**OSJNBa0015K02.22 (Molybdopterin biosynthesis protein CNX1) in Oryza sativa**

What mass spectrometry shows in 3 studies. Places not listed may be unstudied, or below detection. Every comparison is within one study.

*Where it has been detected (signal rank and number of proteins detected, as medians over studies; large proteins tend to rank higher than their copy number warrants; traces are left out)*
  seed — #2000 of 6000 (1 study)
  cultured cells — #1300 of 1900 (1 study)
  leaf — #4400 of 9100 (2 studies, 2000 to 6800)